Protein content of single fast-twitch skeletal muscle fibres from wild-type mice (1 to 244 of 1464)

Individual skeletal muscle fibres were dissected from wild-type mice, classed as fast-twitch, and each fibre was analysed whole by label-free data-independent mass spectrometry. Fast-twitch fibres rely on fast myosin heavy chains, fast troponins and a high-capacity sarcoplasmic reticulum calcium pump for rapid contraction. These fibres are the wild-type reference in a study of mice lacking C18orf25, a small relative of the ubiquitin ligase Arkadia that affects muscle force and calcium handling.

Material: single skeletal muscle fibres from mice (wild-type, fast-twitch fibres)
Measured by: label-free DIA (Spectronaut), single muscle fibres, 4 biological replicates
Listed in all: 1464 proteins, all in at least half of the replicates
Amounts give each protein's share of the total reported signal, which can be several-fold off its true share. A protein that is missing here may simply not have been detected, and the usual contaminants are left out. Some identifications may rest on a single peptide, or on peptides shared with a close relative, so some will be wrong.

| rank | gene | protein name | share (%) |
| --- | --- | --- | --- |
| 1 | Myh2 | Myosin-2 | 27 |
| 2 | Acta1 | Actin, alpha skeletal muscle | 17 |
| 3 | Myh4 | Myosin-4 | 8.1 |
| 4 | Myl11 | Myosin regulatory light chain 11 | 4.1 |
| 5 | Tpm3 | Tropomyosin alpha-3 chain | 3.5 |
| 6 | Tnni2 | Troponin I, fast skeletal muscle | 3.1 |
| 7 | Tpm2 | Tropomyosin beta chain | 2.8 |
| 8 | Actn2 | Alpha-actinin-2 | 2.5 |
| 9 | Tpm1 | Tropomyosin alpha-1 chain | 2.5 |
| 10 | Mybpc1 | Myosin-binding protein C, slow-type | 1.8 |
| 11 | Tnnt3 | Troponin T, fast skeletal muscle | 1.6 |
| 12 | Pdlim5 | Isoform of Q8CI51, PDZ and LIM domain protein 5 | 1.1 |
| 13 | Ttn | Titin | 0.97 |
| 14 | Ldb3 | LIM domain-binding protein 3 | 0.73 |
| 15 | Neb | Isoform of A0A571BF58, Nebulin | 0.65 |
| 16 | Cryab | Alpha-crystallin B chain | 0.58 |
| 17 | Atp2a1 | Sarcoplasmic/endoplasmic reticulum calcium ATPase 1 | 0.57 |
| 18 | Casq1 | Calsequestrin-1 | 0.57 |
| 19 | Slc25a4 | ADP/ATP translocase 1 | 0.55 |
| 20 | Flnc | Filamin-C | 0.44 |
| 21 | Tnnt1 | Troponin T, slow skeletal muscle | 0.39 |
| 22 | Myl3 | Myosin light chain 3 | 0.37 |
| 23 | Atp5f1a | ATP synthase F(1) complex subunit alpha, mitochondrial | 0.36 |
| 24 | Slc25a5 | ADP/ATP translocase 2 | 0.34 |
| 25 | Ckm | Creatine kinase M-type | 0.34 |
| 26 | H2bc14/H2bc9/H2bc18/… | Histone H2B type 1-M | 0.33 |
| 27 | Myom1 | Myomesin-1 | 0.32 |
| 28 | Des | Desmin | 0.32 |
| 29 | Myoz2 | Myozenin-2 | 0.31 |
| 30 | Myot | Myotilin | 0.29 |
| 31 | Atp5f1b | ATP synthase F(1) complex catalytic subunit beta, mitochondrial | 0.28 |
| 32 | H4c1 | Histone H4 | 0.27 |
| 33 | Plec | Plectin | 0.26 |
| 34 | H2ac20/Hist2h2aa1 | Histone H2A type 2-C | 0.25 |
| 35 | Actg1 | Actin, cytoplasmic 2 | 0.24 |
| 36 | Mb | Myoglobin | 0.2 |
| 37 | Myl2 | Myosin regulatory light chain 2, ventricular/cardiac muscle isoform | 0.18 |
| 38 | Vdac1 | Non-selective voltage-gated ion channel VDAC1 | 0.16 |
| 39 | Myl1 | Myosin light chain 1/3, skeletal muscle isoform | 0.15 |
| 40 | Myom3 | Myomesin-3 | 0.15 |
| 41 | Synpo2 | Synaptopodin-2 | 0.15 |
| 42 | Ubb/Ubc/Rps27a/… | Polyubiquitin-B | 0.14 |
| 43 | Myoz3 | Myozenin-3 | 0.14 |
| 44 | Myh7 | Myosin-7 | 0.13 |
| 45 | Actn4 | Alpha-actinin-4 | 0.13 |
| 46 | Srl | Sarcalumenin | 0.12 |
| 47 | Myoz1 | Myozenin-1 | 0.11 |
| 48 | Uqcrfs1 | Cytochrome b-c1 complex subunit Rieske, mitochondrial | 0.11 |
| 49 | Vim | Vimentin | 0.11 |
| 50 | Flna | Filamin-A | 0.11 |
| 51 | Eno1 | Alpha-enolase | 0.1 |
| 52 | Cox6c | Cytochrome c oxidase subunit 6C | 0.1 |
| 53 | Aldoa | Fructose-bisphosphate aldolase A | 0.099 |
| 54 | Myh1 | Myosin-1 | 0.099 |
| 55 | Immt | Isoform of Q8CAQ8, MICOS complex subunit MIC60 | 0.097 |
| 56 | Myom2 | Myomesin 2 | 0.093 |
| 57 | H3-5/H3c1/H3c2/… | Histone H3.3C | 0.091 |
| 58 | Alb | Albumin | 0.09 |
| 59 | Pkm | Pyruvate kinase PKM | 0.087 |
| 60 | Gapdh | Glyceraldehyde-3-phosphate dehydrogenase | 0.083 |
| 61 | Ndufb5 | NADH dehydrogenase [ubiquinone] 1 beta subcomplex subunit 5, mitochondrial | 0.082 |
| 62 | Mtco1 | Cytochrome c oxidase subunit 1 | 0.08 |
| 63 | Dld | Dihydrolipoyl dehydrogenase, mitochondrial | 0.078 |
| 64 | Hadh | Hydroxyacyl-coenzyme A dehydrogenase, mitochondrial | 0.078 |
| 65 | Ndufa12 | NADH dehydrogenase [ubiquinone] 1 alpha subcomplex subunit 12 | 0.077 |
| 66 | Ndufc2 | NADH dehydrogenase [ubiquinone] 1 subunit C2 | 0.077 |
| 67 | Tuba1b | Tubulin alpha-1B chain | 0.077 |
| 68 | Cox4i1 | Cytochrome c oxidase subunit 4 isoform 1, mitochondrial | 0.076 |
| 69 | Acat1 | Acetyl-CoA acetyltransferase, mitochondrial | 0.075 |
| 70 | Ndufa8 | NADH dehydrogenase [ubiquinone] 1 alpha subcomplex subunit 8 | 0.073 |
| 71 | H1-0 | Histone H1.0 | 0.07 |
| 72 | H1-2 | Histone H1.2 | 0.069 |
| 73 | Myh6 | Myosin-6 | 0.067 |
| 74 | Samm50 | Sorting and assembly machinery component 50 homolog | 0.066 |
| 75 | Ryr1 | Ryanodine receptor 1 | 0.066 |
| 76 | Ckmt2 | Creatine kinase S-type, mitochondrial | 0.065 |
| 77 | Ogdh | 2-oxoglutarate dehydrogenase complex component E1 | 0.065 |
| 78 | Hadha | Trifunctional enzyme subunit alpha, mitochondrial | 0.063 |
| 79 | Ndufa4 | Cytochrome c oxidase subunit NDUFA4 | 0.063 |
| 80 | Fhl1 | Four and a half LIM domains protein 1 | 0.063 |
| 81 | Ndufs1 | NADH-ubiquinone oxidoreductase 75 kDa subunit, mitochondrial | 0.063 |
| 82 | Col1a1 | Collagen alpha-1(I) chain | 0.063 |
| 83 | Cyc1 | Cytochrome c1, heme protein, mitochondrial | 0.063 |
| 84 | Obscn | Obscurin | 0.062 |
| 85 | Smyd1 | Histone-lysine N-methyltransferase Smyd1 | 0.062 |
| 86 | Hspa8 | Heat shock cognate 71 kDa protein | 0.061 |
| 87 | Ndufs2 | NADH dehydrogenase [ubiquinone] iron-sulfur protein 2, mitochondrial | 0.059 |
| 88 | Ndufb7 | NADH dehydrogenase [ubiquinone] 1 beta subcomplex subunit 7 | 0.058 |
| 89 | Ndufv1 | NADH dehydrogenase [ubiquinone] flavoprotein 1, mitochondrial | 0.057 |
| 90 | Hadhb | Trifunctional enzyme subunit beta, mitochondrial | 0.056 |
| 91 | Tmod4 | Tropomodulin-4 | 0.056 |
| 92 | Atp5f1c | ATP synthase F(1) complex subunit gamma, mitochondrial | 0.056 |
| 93 | Vapa | Vesicle-associated membrane protein-associated protein A | 0.055 |
| 94 | Uqcrc1 | Cytochrome b-c1 complex subunit 1, mitochondrial | 0.055 |
| 95 | Mdh1 | Malate dehydrogenase, cytoplasmic | 0.055 |
| 96 | Fbn1 | Fibrillin-1 | 0.052 |
| 97 | Actn3 | Alpha-actinin-3 | 0.051 |
| 98 | Eef1a1 | Elongation factor 1-alpha 1 | 0.051 |
| 99 | Eno3 | Beta-enolase | 0.051 |
| 100 | Ndufa7 | NADH dehydrogenase [ubiquinone] 1 alpha subcomplex subunit 7 | 0.05 |
| 101 | Pdhb | Pyruvate dehydrogenase E1 component subunit beta, mitochondrial | 0.05 |
| 102 | Atp5pb | ATP synthase peripheral stalk subunit b, mitochondrial | 0.049 |
| 103 | Nipsnap2 | Protein NipSnap homolog 2 | 0.048 |
| 104 | Pdha1 | Pyruvate dehydrogenase E1 component subunit alpha, somatic form, mitochondrial | 0.048 |
| 105 | Tubb5 | Tubulin beta-5 chain | 0.047 |
| 106 | Cav1 | Caveolin-1 | 0.044 |
| 107 | Rps9 | Small ribosomal subunit protein uS4 | 0.044 |
| 108 | Ttn | Isoform of A2ASS6, Titin | 0.044 |
| 109 | Mdh2 | Malate dehydrogenase, mitochondrial | 0.043 |
| 110 | Slc25a3 | Solute carrier family 25 member 3 | 0.043 |
| 111 | Aco2 | Aconitate hydratase, mitochondrial | 0.043 |
| 112 | Cox7a1 | Cytochrome c oxidase subunit 7A1, mitochondrial | 0.043 |
| 113 | Atp5mg | ATP synthase F(0) complex subunit g, mitochondrial | 0.042 |
| 114 | Ca3 | Carbonic anhydrase 3 | 0.042 |
| 115 | Rps8 | Small ribosomal subunit protein eS8 | 0.042 |
| 116 | Dlat | Dihydrolipoyllysine-residue acetyltransferase component of pyruvate dehydrogenase complex, mitochondrial | 0.041 |
| 117 | Jph2 | Junctophilin-2 | 0.04 |
| 118 | Chchd3 | MICOS complex subunit Mic19 | 0.04 |
| 119 | Sdha | Succinate dehydrogenase [ubiquinone] flavoprotein subunit, mitochondrial | 0.039 |
| 120 | Xirp1 | Isoform of O70373, Xin actin-binding repeat-containing protein 1 | 0.039 |
| 121 | Capzb | F-actin-capping protein subunit beta | 0.037 |
| 122 | Bag3 | BAG family molecular chaperone regulator 3 | 0.037 |
| 123 | Ndufs4 | NADH dehydrogenase [ubiquinone] iron-sulfur protein 4, mitochondrial | 0.036 |
| 124 | Rpl27 | Large ribosomal subunit protein eL27 | 0.036 |
| 125 | Rpl7 | Large ribosomal subunit protein uL30 | 0.036 |
| 126 | Uqcrb | Cytochrome b-c1 complex subunit 7 | 0.036 |
| 127 | Tnni1 | Troponin I, slow skeletal muscle | 0.036 |
| 128 | Actn1 | Alpha-actinin-1 | 0.036 |
| 129 | Ndufa6 | NADH dehydrogenase [ubiquinone] 1 alpha subcomplex subunit 6 | 0.035 |
| 130 | Lmna | Prelamin-A/C | 0.035 |
| 131 | Rpl27a | Large ribosomal subunit protein uL15 | 0.035 |
| 132 | Hsp90ab1 | Heat shock protein HSP 90-beta | 0.034 |
| 133 | Map4 | Microtubule-associated protein 4 | 0.034 |
| 134 | Col6a3 | Collagen, type VI, alpha 3 | 0.034 |
| 135 | Uqcrc2 | Cytochrome b-c1 complex subunit 2, mitochondrial | 0.033 |
| 136 | Hnrnpa2b1 | Heterogeneous nuclear ribonucleoproteins A2/B1 | 0.033 |
| 137 | Sdhb | Succinate dehydrogenase [ubiquinone] iron-sulfur subunit, mitochondrial | 0.032 |
| 138 | Myl6b | Myosin light chain 6B | 0.032 |
| 139 | Ndufa10 | NADH dehydrogenase [ubiquinone] 1 alpha subcomplex subunit 10, mitochondrial | 0.032 |
| 140 | Uqcrq | Cytochrome b-c1 complex subunit 8 | 0.031 |
| 141 | Vdac3 | Non-selective voltage-gated ion channel VDAC3 | 0.031 |
| 142 | Tnnc2 | Troponin C, skeletal muscle | 0.031 |
| 143 | Slc25a12 | Electrogenic aspartate/glutamate antiporter SLC25A12, mitochondrial | 0.03 |
| 144 | Atp5f1e | ATP synthase F(1) complex subunit epsilon, mitochondrial | 0.03 |
| 145 | Pdlim3 | Isoform of O70209, PDZ and LIM domain protein 3 | 0.03 |
| 146 | Ndufb4 | NADH dehydrogenase [ubiquinone] 1 beta subcomplex subunit 4 | 0.03 |
| 147 | Ndufa13 | NADH dehydrogenase [ubiquinone] 1 alpha subcomplex subunit 13 | 0.03 |
| 148 | Tecr | Very-long-chain enoyl-CoA reductase | 0.03 |
| 149 | Klhl41 | Kelch-like protein 41 | 0.03 |
| 150 | Ndufs5 | NADH dehydrogenase [ubiquinone] iron-sulfur protein 5 | 0.029 |
| 151 | Cmya5 | Isoform of Q70KF4, Cardiomyopathy-associated protein 5 | 0.029 |
| 152 | Col1a2 | Collagen alpha-2(I) chain | 0.029 |
| 153 | Col3a1 | Collagen alpha-1(III) chain | 0.029 |
| 154 | Capza2 | F-actin-capping protein subunit alpha-2 | 0.029 |
| 155 | Rps23 | Small ribosomal subunit protein uS12 | 0.029 |
| 156 | Slc25a31 | ADP/ATP translocase 4 | 0.028 |
| 157 | Ndufa2 | NADH dehydrogenase [ubiquinone] 1 alpha subcomplex subunit 2 | 0.028 |
| 158 | H1-1 | Histone H1.1 | 0.028 |
| 159 | Cycs | Cytochrome c, somatic | 0.027 |
| 160 | Cisd1 | CDGSH iron-sulfur domain-containing protein 1 | 0.027 |
| 161 | Atp5po | ATP synthase peripheral stalk subunit OSCP, mitochondrial | 0.027 |
| 162 | Vapb | Vesicle-associated membrane protein-associated protein B | 0.027 |
| 163 | Eef1a2 | Elongation factor 1-alpha 2 | 0.027 |
| 164 | Dmd | Dystrophin | 0.027 |
| 165 | Atp5mf | ATP synthase F(0) complex subunit f, mitochondrial | 0.027 |
| 166 | Tubb4b | Tubulin beta-4B chain | 0.026 |
| 167 | Rpl8 | Large ribosomal subunit protein uL2 | 0.026 |
| 168 | Lama2 | Laminin subunit alpha-2 | 0.026 |
| 169 | Synpo | Synaptopodin | 0.026 |
| 170 | Kif5b | Kinesin-1 heavy chain | 0.026 |
| 171 | Ppia | Peptidyl-prolyl cis-trans isomerase A | 0.025 |
| 172 | Tacc3 | Isoform of Q9JJ11, Transforming acidic coiled-coil-containing protein 3 | 0.025 |
| 173 | Tpi1 | Triosephosphate isomerase | 0.025 |
| 174 | Nrap | Nebulin-related-anchoring protein | 0.025 |
| 175 | Pdlim7 | PDZ and LIM domain protein 7 | 0.024 |
| 176 | Rpl4 | Large ribosomal subunit protein uL4 | 0.024 |
| 177 | Rps4x | Small ribosomal subunit protein eS4 | 0.024 |
| 178 | Rpl36a | Large ribosomal subunit protein eL42 | 0.023 |
| 179 | Fabp3 | Fatty acid-binding protein, heart | 0.023 |
| 180 | Zfp60 | Isoform of P16374, Zinc finger protein 60 | 0.023 |
| 181 | Atp1b1 | Sodium/potassium-transporting ATPase subunit beta-1 | 0.023 |
| 182 | Ldha | L-lactate dehydrogenase A chain | 0.023 |
| 183 | Pdhx | Pyruvate dehydrogenase protein X component, mitochondrial | 0.023 |
| 184 | Ndufv2 | NADH dehydrogenase [ubiquinone] flavoprotein 2, mitochondrial | 0.022 |
| 185 | Rps14 | Small ribosomal subunit protein uS11 | 0.022 |
| 186 | Flot1 | Flotillin-1 | 0.022 |
| 187 | Cavin1 | Caveolae-associated protein 1 | 0.022 |
| 188 | Idh3b | Isoform of Q91VA7, Isocitrate dehydrogenase | 0.022 |
| 189 | Rpl6 | Large ribosomal subunit protein eL6 | 0.022 |
| 190 | Tuba4a | Tubulin alpha-4A chain | 0.022 |
| 191 | H1-4 | Histone H1.4 | 0.022 |
| 192 | Hnrnpu | Heterogeneous nuclear ribonucleoprotein U | 0.021 |
| 193 | Pfkm | ATP-dependent 6-phosphofructokinase, muscle type | 0.021 |
| 194 | Ugp2 | UTP--glucose-1-phosphate uridylyltransferase | 0.021 |
| 195 | Mcu | Calcium uniporter protein, mitochondrial | 0.021 |
| 196 | Rpl23 | Large ribosomal subunit protein uL14 | 0.021 |
| 197 | Rpl14 | Large ribosomal subunit protein eL14 | 0.021 |
| 198 | Ndufb10 | NADH dehydrogenase [ubiquinone] 1 beta subcomplex subunit 10 | 0.02 |
| 199 | Etfb | Electron transfer flavoprotein subunit beta | 0.02 |
| 200 | Eef2 | Elongation factor 2 | 0.02 |
| 201 | Acadvl | Very long-chain specific acyl-CoA dehydrogenase, mitochondrial | 0.02 |
| 202 | Pgam2 | Phosphoglycerate mutase 2 | 0.02 |
| 203 | Synpo2l | Synaptopodin 2-like protein | 0.02 |
| 204 | Asph | Aspartyl/asparaginyl beta-hydroxylase | 0.02 |
| 205 | Vdac2 | Non-selective voltage-gated ion channel VDAC2 | 0.02 |
| 206 | Lamc1 | Isoform of P02468, Laminin subunit gamma-1 | 0.02 |
| 207 | Atp5mk | ATP synthase F(0) complex subunit k, mitochondrial | 0.02 |
| 208 | Cpt1b | Carnitine O-palmitoyltransferase 1, muscle isoform | 0.019 |
| 209 | Rpl34 | Large ribosomal subunit protein eL34 | 0.019 |
| 210 | Hspa1l | Heat shock 70 kDa protein 1-like | 0.019 |
| 211 | Ldhb | L-lactate dehydrogenase B chain | 0.018 |
| 212 | Sptb | Isoform of P15508, Spectrin beta chain | 0.018 |
| 213 | Rps7 | Small ribosomal subunit protein eS7 | 0.018 |
| 214 | Col4a2 | Collagen alpha-2(IV) chain | 0.018 |
| 215 | Hspg2 | Isoform of Q05793, Basement membrane-specific heparan sulfate proteoglycan core protein | 0.018 |
| 216 | Trdn | Triadin | 0.018 |
| 217 | Tmod1 | Tropomodulin-1 | 0.017 |
| 218 | Rps5 | Small ribosomal subunit protein uS7 | 0.017 |
| 219 | Decr1 | 2,4-dienoyl-CoA reductase [(3E)-enoyl-CoA-producing], mitochondrial | 0.017 |
| 220 | Atp1a2 | Sodium/potassium-transporting ATPase subunit alpha-2 | 0.017 |
| 221 | Hspa9 | Stress-70 protein, mitochondrial | 0.017 |
| 222 | Rpl7a | Large ribosomal subunit protein eL8 | 0.017 |
| 223 | Hnrnpa1 | Heterogeneous nuclear ribonucleoprotein A1 | 0.017 |
| 224 | Cfl2 | Cofilin-2 | 0.017 |
| 225 | Ncl | Nucleolin | 0.017 |
| 226 | Tubb2a/Tubb2b | Tubulin beta-2A chain | 0.016 |
| 227 | Sod2 | Superoxide dismutase [Mn], mitochondrial | 0.016 |
| 228 | Mtx2 | Metaxin-2 | 0.016 |
| 229 | Rtn2 | Reticulon-2 | 0.016 |
| 230 | Rpl21 | Large ribosomal subunit protein eL21 | 0.016 |
| 231 | Akr1b1 | Aldo-keto reductase family 1 member B1 | 0.016 |
| 232 | Lmnb1 | Lamin-B1 | 0.016 |
| 233 | Speg | Isoform of Q62407, Striated muscle-specific serine/threonine-protein kinase | 0.016 |
| 234 | Synm | Synemin | 0.016 |
| 235 | Rpl10 | Large ribosomal subunit protein uL16 | 0.016 |
| 236 | Mtco2 | Cytochrome c oxidase subunit 2 | 0.015 |
| 237 | Rps16 | Small ribosomal subunit protein uS9 | 0.015 |
| 238 | Rpl19 | Large ribosomal subunit protein eL19 | 0.015 |
| 239 | Rpl15 | Large ribosomal subunit protein eL15 | 0.015 |
| 240 | Rplp2 | Large ribosomal subunit protein P2 | 0.015 |
| 241 | Slc25a11 | Mitochondrial 2-oxoglutarate/malate carrier protein | 0.015 |
| 242 | Ehd2 | EH domain-containing protein 2 | 0.015 |
| 243 | Oxct1 | Succinyl-CoA:3-ketoacid coenzyme A transferase 1, mitochondrial | 0.015 |
| 244 | Cs | Citrate synthase, mitochondrial | 0.015 |

The top of the list is dominated by the contractile apparatus: fast myosins Myh2 and Myh4, skeletal alpha-actin, fast troponins Tnni2 and Tnnt3, and tropomyosins, together with Z-disc proteins such as alpha-actinin-2, Ldb3 and myotilin. The fast sarcoplasmic reticulum pump Atp2a1 and calsequestrin-1 rank high, in line with the calcium cycling that fast fibres depend on. Some slow isoforms, such as Tnnt1 and Myh7, are measured at low levels, which may reflect mixed fibres or peptides shared between isoforms.